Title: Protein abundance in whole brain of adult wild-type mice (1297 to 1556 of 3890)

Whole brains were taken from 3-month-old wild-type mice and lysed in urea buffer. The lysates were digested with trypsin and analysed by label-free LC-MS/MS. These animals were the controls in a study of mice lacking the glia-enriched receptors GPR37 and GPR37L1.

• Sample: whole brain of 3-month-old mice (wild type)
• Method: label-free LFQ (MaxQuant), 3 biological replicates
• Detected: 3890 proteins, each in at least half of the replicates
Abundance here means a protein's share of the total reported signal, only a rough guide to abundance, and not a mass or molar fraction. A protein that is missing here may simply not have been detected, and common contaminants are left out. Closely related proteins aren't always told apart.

Necab2 (N-terminal EF-hand calcium-binding protein 2): 110 ppm; Acp1 (Low molecular weight phosphotyrosine protein phosphatase): 110 ppm; Rpl26 (Large ribosomal subunit protein uL24): 110 ppm; Rps17 (Small ribosomal subunit protein eS17): 110 ppm; Stk39 (STE20/SPS1-related proline-alanine-rich protein kinase): 110 ppm; Snrpd3 (Small nuclear ribonucleoprotein Sm D3): 110 ppm; Uba5 (Ubiquitin-like modifier-activating enzyme 5): 110 ppm; Rab5b (Ras-related protein Rab-5B): 100 ppm; Pcp2 (Purkinje cell protein 2): 100 ppm; Cryz (Quinone oxidoreductase): 100 ppm; Mccc2 (Methylcrotonoyl-CoA carboxylase beta chain, mitochondrial): 100 ppm; Exog (Nuclease EXOG, mitochondrial): 100 ppm; Fermt2 (Fermitin family homolog 2): 100 ppm.
Dync1li2 (Cytoplasmic dynein 1 light intermediate chain 2): 100 ppm; Tbcb (Tubulin-folding cofactor B): 100 ppm; Copb2 (Coatomer subunit beta'): 100 ppm; Mtx2 (Metaxin-2): 100 ppm; Rpl28 (Large ribosomal subunit protein eL28): 100 ppm; Trim3 (Tripartite motif-containing protein 3): 100 ppm; Atad3a (ATPase family AAA domain-containing protein 3A): 100 ppm; Shank2 (SH3 and multiple ankyrin repeat domains protein 2): 100 ppm; Ethe1 (Persulfide dioxygenase ETHE1, mitochondrial): 100 ppm; Snx2 (Sorting nexin-2): 100 ppm; Hspa1a/Hspa1b (Heat shock 70 kDa protein 1A): 100 ppm; Myh11 (Myosin-11): 100 ppm; Rab18 (Ras-related protein Rab-18): 100 ppm.
Rapgef2 (Rap guanine nucleotide exchange factor 2): 100 ppm; Vbp1 (Prefoldin subunit 3): 100 ppm; Sec14l2 (SEC14-like protein 2): 100 ppm; Mpst (3-mercaptopyruvate sulfurtransferase): 100 ppm; Sf3b3 (Splicing factor 3B subunit 3): 100 ppm; Prkcsh (Glucosidase 2 subunit beta): 100 ppm; Rps15a (Small ribosomal subunit protein uS8): 100 ppm; Clip2 (CAP-Gly domain-containing linker protein 2): 100 ppm; Mars1 (Methionine--tRNA ligase, cytoplasmic): 100 ppm; Dctn4 (Dynactin subunit 4): 100 ppm; Ubxn6 (UBX domain-containing protein 6): 100 ppm; Psmb7 (Proteasome subunit beta type-7): 100 ppm; Clu (Clusterin): 100 ppm.
Dhrs1 (Dehydrogenase/reductase SDR family member 1): 100 ppm; Aldh4a1 (Delta-1-pyrroline-5-carboxylate dehydrogenase, mitochondrial): 100 ppm; Coro1b (Coronin-1B): 100 ppm; Cd9 (CD9 antigen): 100 ppm; Pspc1 (Paraspeckle component 1): 99 ppm; Ube2m (NEDD8-conjugating enzyme Ubc12): 99 ppm; Slc2a1 (Solute carrier family 2, facilitated glucose transporter member 1): 99 ppm; Dync1i2 (Cytoplasmic dynein 1 intermediate chain 2): 99 ppm; Mat2a (S-adenosylmethionine synthase isoform type-2): 99 ppm; Prpsap2 (Phosphoribosyl pyrophosphate synthase-associated protein 2): 99 ppm; Akap12 (A-kinase anchor protein 12): 98 ppm; Psmd6 (26S proteasome non-ATPase regulatory subunit 6): 98 ppm; Dgkg (Diacylglycerol kinase gamma): 98 ppm.
Hsd17b12 (Very-long-chain 3-oxoacyl-CoA reductase): 98 ppm; Eif3b (Eukaryotic translation initiation factor 3 subunit B): 98 ppm; Pacsin2 (Protein kinase C and casein kinase substrate in neurons protein 2): 98 ppm; Sparcl1 (SPARC-like protein 1): 98 ppm; Rpl23 (Large ribosomal subunit protein uL14): 97 ppm; Gng13 (Guanine nucleotide-binding protein G(I)/G(S)/G(O) subunit gamma-13): 97 ppm; Ddah2 (Putative hydrolase DDAH2): 97 ppm; Twf1 (Twinfilin-1): 97 ppm; Hint2 (Adenosine 5'-monophosphoramidase HINT2): 97 ppm; Snrpb/Snrpn (Small nuclear ribonucleoprotein-associated protein B): 96 ppm; Ktn1 (Kinectin): 96 ppm; Eif3m (Eukaryotic translation initiation factor 3 subunit M): 96 ppm; Stxbp5 (Syntaxin-binding protein 5): 96 ppm.
Acaa1a/Acaa1b (3-ketoacyl-CoA thiolase A, peroxisomal): 96 ppm; Arf3 (ADP-ribosylation factor 3): 96 ppm; Hspg2 (Basement membrane-specific heparan sulfate proteoglycan core protein): 96 ppm; Cul1 (Cullin-1): 96 ppm; Rpl8 (Large ribosomal subunit protein uL2): 96 ppm; Rpl31 (Large ribosomal subunit protein eL31): 96 ppm; Gria1 (Glutamate receptor 1): 95 ppm; Wdr47 (WD repeat-containing protein 47): 95 ppm; Sri (Sorcin): 95 ppm; Agap3 (Arf-GAP with GTPase, ANK repeat and PH domain-containing protein 3): 95 ppm; Fam162a (Protein FAM162A): 95 ppm; Arcn1 (Coatomer subunit delta): 95 ppm; Srm (Spermidine synthase): 95 ppm.
Xpnpep1 (Xaa-Pro aminopeptidase 1): 95 ppm; Rbbp4 (Histone-binding protein RBBP4): 95 ppm; Lgals1 (Galectin-1): 95 ppm; Them4 (Acyl-coenzyme A thioesterase THEM4): 94 ppm; Adss1 (Adenylosuccinate synthetase isozyme 1): 94 ppm; Capza1 (F-actin-capping protein subunit alpha-1): 94 ppm; Gpx1 (Glutathione peroxidase 1): 94 ppm; Cnksr2 (Connector enhancer of kinase suppressor of ras 2): 94 ppm; Pak2 (Serine/threonine-protein kinase PAK 2): 93 ppm; Fbxl16 (F-box/LRR-repeat protein 16): 93 ppm; Nckipsd (NCK-interacting protein with SH3 domain): 93 ppm; Hnrnpf (Heterogeneous nuclear ribonucleoprotein F): 93 ppm; Syne1 (Nesprin-1): 93 ppm.
Rpl17 (Large ribosomal subunit protein uL22): 93 ppm; Cdc42bpb (Serine/threonine-protein kinase MRCK beta): 92 ppm; Tom1 (Target of Myb1 membrane trafficking protein): 92 ppm; Rpl13a (Large ribosomal subunit protein uL13): 92 ppm; Adgrl1 (Adhesion G protein-coupled receptor L1): 92 ppm; Eif4a3 (Eukaryotic initiation factor 4A-III): 92 ppm; Farsb (Phenylalanine--tRNA ligase beta subunit): 92 ppm; Rpl27 (Large ribosomal subunit protein eL27): 92 ppm; Strn (Striatin): 91 ppm; Mtnd1 (NADH-ubiquinone oxidoreductase chain 1): 91 ppm; Cacna2d2 (Voltage-dependent calcium channel subunit alpha-2/delta-2): 91 ppm; Mpp1 (55 kDa erythrocyte membrane protein): 91 ppm; Tpd52 (Tumor protein D52): 91 ppm.
Dctn3 (Dynactin subunit 3): 91 ppm; Pcyt2 (Ethanolamine-phosphate cytidylyltransferase): 90 ppm; Ntrk2 (BDNF/NT-3 growth factors receptor): 90 ppm; Rab5c (Ras-related protein Rab-5C): 90 ppm; Gas7 (Growth arrest-specific protein 7): 90 ppm; Tmx3 (Protein disulfide-isomerase TMX3): 90 ppm; Prune1 (Exopolyphosphatase PRUNE1): 90 ppm; Nae1 (NEDD8-activating enzyme E1 regulatory subunit): 90 ppm; Rps5 (Small ribosomal subunit protein uS7): 90 ppm; Pnp (Purine nucleoside phosphorylase): 90 ppm; Kars1 (Lysine--tRNA ligase): 90 ppm; Unc13a (Protein unc-13 homolog A): 90 ppm; Eea1 (Early endosome antigen 1): 89 ppm.
Nans (N-acetylneuraminate-9-phosphate synthase): 89 ppm; Dnajc11 (DnaJ homolog subfamily C member 11): 89 ppm; Plcb4 (Phospholipase C beta 4): 89 ppm; Chmp4b (Charged multivesicular body protein 4b): 89 ppm; Gstk1 (Glutathione S-transferase kappa 1): 89 ppm; S100a13 (Protein S100-A13): 89 ppm; Gng4 (Guanine nucleotide-binding protein G(I)/G(S)/G(O) subunit gamma-4): 89 ppm; Gucy1b1 (Guanylate cyclase soluble subunit beta-1): 89 ppm; Tbc1d24 (TBC1 domain family member 24): 88 ppm; Api5 (Apoptosis inhibitor 5): 88 ppm; Mobp (Myelin-associated oligodendrocyte basic protein): 88 ppm; Psmd4 (26S proteasome non-ATPase regulatory subunit 4): 88 ppm; Slc25a1 (Tricarboxylate transport protein, mitochondrial): 88 ppm.
Nedd4 (E3 ubiquitin-protein ligase NEDD4): 88 ppm; Mmut (Methylmalonyl-CoA mutase, mitochondrial): 88 ppm; Gart (Trifunctional purine biosynthetic protein adenosine-3): 88 ppm; Huwe1 (E3 ubiquitin-protein ligase HUWE1): 88 ppm; Rps23 (Small ribosomal subunit protein uS12): 88 ppm; Cntfr (Ciliary neurotrophic factor receptor subunit alpha): 88 ppm; Mtch1 (Mitochondrial carrier homolog 1): 87 ppm; Timm10 (Mitochondrial import inner membrane translocase subunit Tim10): 87 ppm; Vps45 (Vacuolar protein sorting-associated protein 45): 87 ppm; Dhx15 (ATP-dependent RNA helicase DHX15): 87 ppm; Efr3b (Protein EFR3 homolog B): 87 ppm; Caprin1 (Caprin-1): 87 ppm; Alyref/Alyref2 (THO complex subunit 4): 87 ppm.
Ephx2 (Bifunctional epoxide hydrolase 2): 87 ppm; Prkca (Prkca protein): 86 ppm; Ggt7 (Glutathione hydrolase 7): 86 ppm; Nf1 (Neurofibromin): 86 ppm; Csnk2a2 (Casein kinase II subunit alpha'): 86 ppm; Psmd8 (26S proteasome non-ATPase regulatory subunit 8): 85 ppm; Pmpca (Mitochondrial-processing peptidase subunit alpha): 85 ppm; Ddhd2 (Triacylglycerol hydrolase DDHD2): 85 ppm; Atad1 (Outer mitochondrial transmembrane helix translocase): 85 ppm; Hsd17b11 (Estradiol 17-beta-dehydrogenase 11): 85 ppm; Slc25a23 (Mitochondrial adenyl nucleotide antiporter SLC25A23): 85 ppm; Gsk3a (Glycogen synthase kinase-3 alpha): 85 ppm; Ilf3 (Interleukin enhancer-binding factor 3): 84 ppm.
Rps28 (Small ribosomal subunit protein eS28): 84 ppm; Hras (GTPase HRas): 84 ppm; Ptms (Parathymosin): 84 ppm; Rims1 (Regulating synaptic membrane exocytosis protein 1): 84 ppm; Adcy9 (Adenylate cyclase type 9): 84 ppm; Snx5 (Sorting nexin-5): 84 ppm; Rpl35a (Large ribosomal subunit protein eL33): 84 ppm; Mpp3 (MAGUK p55 subfamily member 3): 84 ppm; Dip2b (Disco-interacting protein 2 homolog B): 84 ppm; Timm44 (Mitochondrial import inner membrane translocase subunit TIM44): 83 ppm; Smap1 (Stromal membrane-associated protein 1): 83 ppm; Cyfip1 (Cytoplasmic FMR1-interacting protein 1): 83 ppm; Ube2k (Ubiquitin-conjugating enzyme E2 K): 83 ppm.
Pfdn5 (Prefoldin subunit 5): 83 ppm; Fgf12 (Fibroblast growth factor 12): 83 ppm; Comt (Catechol O-methyltransferase): 83 ppm; Rab21 (Ras-related protein Rab-21): 83 ppm; Slc25a25 (Mitochondrial adenyl nucleotide antiporter SLC25A25): 83 ppm; Hmgcs1 (Hydroxymethylglutaryl-CoA synthase, cytoplasmic): 83 ppm; Hdlbp (Vigilin): 83 ppm; Sar1a (Small COPII coat GTPase SAR1A): 83 ppm; Arhgap44 (Rho GTPase-activating protein 44): 82 ppm; Gnpda2 (Glucosamine-6-phosphate deaminase 2): 82 ppm; Iars1 (Isoleucine--tRNA ligase, cytoplasmic): 82 ppm; Abcb7 (Iron-sulfur clusters transporter ABCB7, mitochondrial): 82 ppm; Ptma (Prothymosin alpha): 82 ppm.
Vgf (Neurosecretory protein VGF): 82 ppm; Scrn3 (Secernin-3): 82 ppm; Nceh1 (Neutral cholesterol ester hydrolase 1): 82 ppm; Pdia4 (Protein disulfide-isomerase A4): 82 ppm; Acad8 (Isobutyryl-CoA dehydrogenase, mitochondrial): 82 ppm; Ide (Insulin-degrading enzyme): 82 ppm; Rab3gap1 (Rab3 GTPase-activating protein catalytic subunit): 82 ppm; Scp2 (Sterol carrier protein 2): 82 ppm; Upf1 (Regulator of nonsense transcripts 1): 81 ppm; Hmgcl (Hydroxymethylglutaryl-CoA lyase, mitochondrial): 81 ppm; Serpina1e (Alpha-1-antitrypsin 1-5): 81 ppm; Aldh3a2 (Aldehyde dehydrogenase family 3 member A2): 81 ppm; Exoc4 (Exocyst complex component 4): 81 ppm.
Omp (Olfactory marker protein): 81 ppm; Stk24 (Serine/threonine-protein kinase 24): 81 ppm; Grin2b (Glutamate receptor ionotropic, NMDA 2B): 80 ppm; Gclc (Glutamate--cysteine ligase catalytic subunit): 80 ppm; Rbm14 (RNA-binding protein 14): 80 ppm; Ablim1 (Actin-binding LIM protein 1): 80 ppm; Tomm40 (Mitochondrial import receptor subunit TOM40 homolog): 80 ppm; Nova2 (RNA-binding protein Nova-2): 80 ppm; Myh14 (Myosin-14): 80 ppm; Hsbp1 (Heat shock factor-binding protein 1): 80 ppm; Vps13c (Intermembrane lipid transfer protein VPS13C): 79 ppm; Armc1 (Armadillo repeat-containing protein 1): 79 ppm; Ppt1 (Palmitoyl-protein thioesterase 1): 79 ppm.
Llgl1 (Lethal(2) giant larvae protein homolog 1): 79 ppm; Hycc2 (Hyccin 2): 79 ppm; Cat (Catalase): 79 ppm; Mcts1 (Malignant T-cell-amplified sequence 1): 79 ppm; Elavl2 (ELAV-like protein 2): 78 ppm; Ttc7b (Tetratricopeptide repeat protein 7B): 78 ppm; Rpl9 (Large ribosomal subunit protein uL6): 78 ppm; Epha4 (Ephrin type-A receptor 4): 78 ppm; Stoml2 (Stomatin-like protein 2, mitochondrial): 78 ppm; Acsl1 (Long-chain-fatty-acid--CoA ligase 1): 78 ppm; Brsk2 (Serine/threonine-protein kinase BRSK2): 78 ppm; Agfg1 (Arf-GAP domain and FG repeat-containing protein 1): 77 ppm; Adprh (ADP-ribosylhydrolase ARH1): 77 ppm.
Mat2b (Methionine adenosyltransferase 2 subunit beta): 77 ppm; Klc2 (Kinesin light chain 2): 77 ppm; Cacna2d3 (Voltage-dependent calcium channel subunit alpha-2/delta-3): 77 ppm; Sumo2/Sumo3 (Small ubiquitin-related modifier 2): 77 ppm; Fubp1 (Far upstream element-binding protein 1): 77 ppm; Clip1 (CAP-Gly domain-containing linker protein 1): 77 ppm; Guk1 (Guanylate kinase): 77 ppm; Rmdn3 (Regulator of microtubule dynamics protein 3): 77 ppm; Tnpo2 (Transportin-2): 76 ppm; Eif3l (Eukaryotic translation initiation factor 3 subunit L): 76 ppm; Ppm1f (Protein phosphatase 1F): 76 ppm; Tmem30a (Cell cycle control protein 50A): 76 ppm; Psme1 (Proteasome activator complex subunit 1): 76 ppm.
Gaa (Lysosomal alpha-glucosidase): 76 ppm; Lars1 (Leucine--tRNA ligase, cytoplasmic): 76 ppm; Src (Proto-oncogene tyrosine-protein kinase Src): 76 ppm; Srsf7 (Serine/arginine-rich splicing factor 7): 76 ppm; Prpf19 (Pre-mRNA-processing factor 19): 76 ppm; Tmx2 (Thioredoxin-related transmembrane protein 2): 75 ppm; Pycr2 (Pyrroline-5-carboxylate reductase 2): 75 ppm; Ptgr2 (Prostaglandin reductase 2): 75 ppm; Kctd12 (BTB/POZ domain-containing protein KCTD12): 75 ppm; Aimp1 (Aminoacyl tRNA synthase complex-interacting multifunctional protein 1): 75 ppm; Tpm4 (Tropomyosin alpha-4 chain): 75 ppm; Micos13 (MICOS complex subunit MIC13): 75 ppm; Snrpd1 (Small nuclear ribonucleoprotein Sm D1): 75 ppm.
Erh (Enhancer of rudimentary homolog): 75 ppm; Gria3 (Glutamate receptor 3): 75 ppm; Cdh13 (Cadherin-13): 75 ppm; Hexb (Beta-hexosaminidase subunit beta): 74 ppm; Plin3 (Perilipin-3): 74 ppm; Rpl32 (Large ribosomal subunit protein eL32): 74 ppm; Clybl (Citramalyl-CoA lyase, mitochondrial): 74 ppm; Eif3d (Eukaryotic translation initiation factor 3 subunit D): 74 ppm; Fdps (Farnesyl pyrophosphate synthase): 74 ppm; Pde1a (Dual specificity calcium/calmodulin-dependent 3',5'-cyclic nucleotide phosphodiesterase 1A): 74 ppm; Slc6a17 (Sodium-dependent neutral amino acid transporter SLC6A17): 74 ppm; Vps51 (Vacuolar protein sorting-associated protein 51 homolog): 74 ppm; Ddost (Dolichyl-diphosphooligosaccharide--protein glycosyltransferase 48 kDa subunit): 73 ppm.